**Atp11b (Phospholipid-transporting ATPase IF), Mus musculus**

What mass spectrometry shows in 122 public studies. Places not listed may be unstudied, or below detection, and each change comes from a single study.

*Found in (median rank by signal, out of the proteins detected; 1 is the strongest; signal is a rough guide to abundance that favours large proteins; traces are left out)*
bone marrow neutrophils; #760 of 4000 (3 studies, 670 to 1500)
blood basophils; #810 of 3700 (1 study)
Th17 cells; #1200 of 6000 (1 study)
synovial fluid cells; #1000 of 3100 (1 study)
γδT17 cells; #1700 of 6100 (1 study)
thoracic aorta; #1900 of 7900 (1 study)
lung neutrophils; #1400 of 4000 (2 studies, 900 to 2000)
spinal cord macrophages; #2100 of 8400 (1 study)
ML-1 cells; #2000 of 7000 (1 study)
cytotoxic T cells; #1900 of 6600 (5 studies, 1900 to 2600)
lymph node T cells; #2100 of 7000 (1 study)
colon; #2500 of 7500 (1 study)
Th2 cells; #2600 of 7200 (2 studies, 2000 to 3100)
blood myeloid cells; #2400 of 6000 (1 study)
Hepa 1-6 cells; #2400 of 6100 (2 studies, 2100 to 2700)
activated splenocytes; #2200 of 5000 (1 study)
reticulocytes; #1600 of 2700 (1 study)
E0771 cells; #2400 of 6000 (1 study)
epididymal white adipose tissue; #2700 of 6700 (2 studies, 2100 to 3300)
T-cell blasts; #2100 of 4100 (1 study)
naive CD8+ T cells; #2300 of 4700 (2 studies, 1900 to 2600)
hematopoietic progenitor cells; #2700 of 6600 (1 study)
T cells; #2700 of 6100 (3 studies, 2700 to 3000)
CD8+ T cells; #2900 of 6800 (10 studies, middle half 2500 to 3500)
Hoxb8-derived neutrophils; #2300 of 3900 (1 study)
liver sinusoidal endothelial cells; #3000 of 6500 (1 study)
Ba/F3 cells; #2600 of 4900 (1 study)
AML cells; #2800 of 5600 (1 study)
CD4+ T cells; #3200 of 7100 (5 studies, 1300 to 4400)
podocytes; #3400 of 7400 (1 study)
gonadal white adipocytes; #3500 of 7600 (1 study)
hippocampal neurons; #3600 of 8000 (1 study)
bone marrow; #3600 of 7600 (2 studies, 2900 to 4300)
small intestine epithelium; #3000 of 4900 (1 study)
testis; #3600 of 7200 (2 studies, 3100 to 4100)
lineage-negative bone marrow cells; #2700 of 4000 (1 study)
blood progenitor cells; #3900 of 8300 (1 study)
stomach; #3700 of 7100 (1 study)
brain; #3700 of 6900 (7 studies, 920 to 5600)
MH22a cells; #3500 of 6300 (1 study)
MIN6 cells; #4100 of 8300 (1 study)
large intestine; #3900 of 7300 (1 study)
B cells; #3800 of 7200 (2 studies, 2900 to 4800)
brown adipose tissue; #3300 of 5300 (1 study)
spinal cord; #3800 of 6900 (1 study)
embryonic stem cells; #3800 of 6800 (2 studies, 3600 to 4000)
lung fibroblasts; #3900 of 7100 (1 study)
mini-oocytes; #3600 of 6000 (1 study)
bone marrow inflammatory monocytes; #3800 of 6700 (1 study)
intestinal epithelial cells; #4100 of 7300 (1 study)
lung; #4600 of 9100 (3 studies, 3900 to 5900)
embryonic fibroblasts; #4100 of 6900 (5 studies, 3900 to 5000)
prefrontal cortex; #3900 of 6400 (1 study)
IMG microglial cells; #4500 of 8300 (1 study)
glomeruli; #4900 of 9700 (1 study)
cerebral cortex; #4400 of 7600 (2 studies, 4100 to 4700)
hepatoma cells; #4700 of 8600 (1 study)
retina; #4000 of 6100 (1 study)
kidney; #5100 of 9200 (2 studies, 4900 to 5200)
microglia; #5100 of 8500 (2 studies, 4100 to 6100)
bone marrow-derived macrophages; #4900 of 8000 (2 studies, 4900 to 5000)
NIH-3T3 cells; #4600 of 6800 (1 study)
kidney tubules; #4500 of 6600 (1 study)
striatum; #5100 of 8300 (2 studies, 4800 to 5400)
muscle stem cells; #4800 of 6900 (1 study)
small intestine; #4800 of 6900 (1 study)
thalamus; #5600 of 8800 (1 study)
spleen; #5600 of 8300 (1 study)
kidney glomerulus; #5800 of 8800 (1 study)
liver; #5900 of 8900 (3 studies, 4800 to 6000)
cortical neurons; #5800 of 8600 (1 study)
primary neurons; #6400 of 9200 (1 study)

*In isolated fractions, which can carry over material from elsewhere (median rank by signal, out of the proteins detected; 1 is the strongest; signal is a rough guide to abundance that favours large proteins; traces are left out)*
T-cell blasts, exosomes; #350 of 3100 (1 study)
T-cell blasts, T-cell immunological synaptosomes; #400 of 3300 (1 study)
retina, membranes; #1200 of 4200 (1 study)
mesothelial cells, membranes; #1700 of 6000 (1 study)
bone marrow, membranes; #2400 of 8500 (1 study)

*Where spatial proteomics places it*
mitochondrion (UniProt gives recycling endosome membrane and early endosome); RAW264.7 cells

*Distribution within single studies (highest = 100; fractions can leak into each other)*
fractions of 4T1 cells: 2800 g pellet 100, motile vesicles 54, large extracellular vesicles 51, blebbisomes 44, down to small extracellular vesicles 15

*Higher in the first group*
splenic CD23+ B cells from mice, purified and stimulated in vitro | TLR9 ligand added vs none, in wild-type B cells stimulated with anti-IgM and anti-CD40 | 1.5-fold (n=4)
splenic CD23+ B cells from mice, purified and stimulated in vitro | TLR9 ligand added vs none, in Rock1 knockout B cells stimulated with anti-IgM and anti-CD40 | 1.4-fold (n=4)
B cells purified from lymph nodes of adult C57BL/6 mice | anti-CD40 + IL-4 (40 h) vs naive | 2.9-fold (n=3)
B cells purified from lymph nodes of adult C57BL/6 mice | anti-IgM + anti-CD40 + IL-4 (40 h) vs naive | 1.9-fold (n=3)
B cells purified from lymph nodes of adult C57BL/6 mice | anti-IgM + IL-4 (40 h) vs naive | 1.8-fold (n=3)
mouse Ba/F3 cells expressing FLT3-ITD with the insertion in the juxtamembrane domain | quizartinib (24 h) vs untreated | 1.5-fold (n=4)
duodenum of adult MCPT5WT x ST2f/f littermate control mice | Hpb infection (day 14) vs naive, in control mice | 9.6-fold (n=4)
mouse embryonic fibroblasts and early iPSC colonies during reprogramming with Yamanaka factors | day 3 vs day 0 of reprogramming, CYLD-deficient | 2.1-fold (n=3)
mouse EPP2 pancreatic cancer cells with doxycycline-induced Cas9 | Elp3 knockout vs control, both with 50 nM rapamycin | 1.9-fold (n=5)
neutrophils differentiated from mouse Hoxb8 cells for 4 days vs mouse Hoxb8 cell-derived progenitors, before differentiation | day 4 neutrophils vs day 0 progenitors, control cells | 3.5-fold (n=3)
Lin-negative leukemia stem cells sorted from spleens of leukemic mice | Slc6a6 (TauT) knockout vs wild type | 1.5-fold (n=5)
cytoplasmic fraction of livers from 3-month-old C57BL/6 mice | hepatocyte-specific Atg7 knockout vs control | 2.5-fold
cytoplasmic fraction of livers from 3-month-old C57BL/6 mice | hepatocyte Atg7 knockout with p62 S351A vs control | 2.2-fold

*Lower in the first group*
primary B cells from mouse lymph nodes | activated vs naive | 1.9-fold (n=3)
cytoplasmic fraction of bone marrow cells from INR leukemic mice co-cultured with bone marrow endothelial cells | Compound 27 Elovl1 inhibitor (5 days) vs vehicle | 1.8-fold (n=3)
membrane fraction of bone marrow cells from INR leukemic mice co-cultured with bone marrow endothelial cells | Compound 27 Elovl1 inhibitor (7 days) vs vehicle | 1.7-fold (n=3)
CD8+ T cells from wild-type mice | CD3/CD28 stimulation for 48 h vs not stimulated, Foxk1 knockout | 1.6-fold (n=4)
mouse embryonic stem cell-derived gastruloids | 96 h vs 0 h | quantified only in 0 h (n=3)
lung of adult C57BL/6J mice | bleomycin (21 days) vs PBS, in wild type | 1.5-fold (n=3)
oocytes isolated from mouse ovaries | postnatal day 15 vs day 10 | 2.3-fold (n=6)
subcutaneous white adipose tissue of male C57BL/6J mice | cold (5 °C) vs thermoneutral (30 °C), 3 weeks | 3-fold (n=5)

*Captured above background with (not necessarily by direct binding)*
streptavidin pull-downs of biotinylated proteins from isolated cortical blood vessels of adult mice with astrocyte-specific AAV expression | astrocyte TurboID endfoot pull-down vs tdTomato control pull-down, both PBS-injected | quantified only in TurboID PBS (n=3)
streptavidin pull-downs of biotinylated proteins from isolated cortical blood vessels of adult mice with astrocyte-specific AAV expression | astrocyte TurboID endfoot pull-down vs tdTomato control pull-down, both LPS-injected | quantified only in TurboID LPS (n=3)

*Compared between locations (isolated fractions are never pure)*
extracellular vesicles from mouse 4T1 breast cancer cells | MoVes vs small EVs | 4-fold higher (n=3)
Mus musculus | dorsal spinal cord vs dorsal root ganglia | 3.1-fold higher (n=6)
Mus musculus | liver vs brain | 1.4-fold higher (n=2)
Mus musculus T-cell blasts | TIS vs parental cell lysate | 21-fold higher (n=3)
Mus musculus T-cell blasts | exosomes vs parental cell lysate | 42-fold higher (n=3)
Mus musculus T-cell blasts | TIS vs parental cell lysate | 65-fold higher (n=3)
Mus musculus T-cell blasts | exosomes vs parental cell lysate | 8.6-fold higher (n=3)